# Mitochondrial outer membrane protein porin 1 (VDAC1), Arabidopsis thaliana

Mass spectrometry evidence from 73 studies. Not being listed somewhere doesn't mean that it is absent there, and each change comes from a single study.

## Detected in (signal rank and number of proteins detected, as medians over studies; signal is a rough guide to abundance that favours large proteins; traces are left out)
cell suspension culture  no. 67 of 4800 (1 study)
mature pollen  no. 74 of 3700 (1 study)
cultured cells  no. 90 of 3500 (3 studies, 67 to 97)
root  no. 120 of 4800 (7 studies, 21 to 200)
seedling  no. 230 of 3800 (20 studies, middle half 180 to 370)
shoot  no. 270 of 4100 (6 studies, 82 to 560)
embryo  no. 280 of 1900 (1 study)
seed  no. 240 of 1400 (3 studies, 210 to 440)
dry seed  no. 380 of 2800 (1 study)
leaf  no. 370 of 2600 (14 studies, middle half 300 to 510)
rosette  no. 390 of 2700 (4 studies, 360 to 800)
seedling (Arabidopsis thaliana with Actinacidiphila bryophytorum)  no. 380 of 2400 (1 study)
seedling (Arabidopsis thaliana with Actinacidiphila cocklensis)  no. 440 of 2400 (1 study)
whole plant  no. 690 of 4600 (5 studies, 320 to 1700)
leaf epidermis (Arabidopsis thaliana with Fusarium graminearum)  no. 720 of 3600 (1 study)
leaf epidermis  no. 760 of 3700 (1 study)
leaf trichomes  no. 520 of 940 (1 study)

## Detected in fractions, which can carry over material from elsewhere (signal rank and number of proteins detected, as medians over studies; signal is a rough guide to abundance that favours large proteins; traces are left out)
root, plasma membrane  no. 21 of 4800 (1 study)
pollen, mitochondria  no. 13 of 880 (1 study)
seed, polysomes  no. 86 of 5300 (1 study)
inflorescence, nuclei-enriched extract  no. 180 of 3200 (1 study)
leaf, cell wall  no. 160 of 2300 (1 study)
leaf, membranes  no. 200 of 2000 (2 studies, 140 to 250)
leaf, thylakoid membranes  no. 190 of 1100 (3 studies, 120 to 280)
chloroplasts  no. 370 of 3700 (1 study)
seed, monosomes  no. 660 of 6300 (1 study)
cell suspension culture, soluble fraction  no. 740 of 6000 (1 study)
shoot, thylakoids  no. 550 of 2600 (1 study)

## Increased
rosette leaves of hydroponically grown Arabidopsis thaliana Col-0 plants | simultaneous copper and iron deficiency vs control | 1.6× (n=4)

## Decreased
whole seedlings of Arabidopsis thaliana Col-0 grown 3 days in the dark | 72 h white light vs 0 h (etiolated) | 1.5× (n=3)
whole seedlings of Arabidopsis thaliana Col-0 grown 3 days in the dark | 96 h white light vs 0 h (etiolated) | 1.5× (n=3)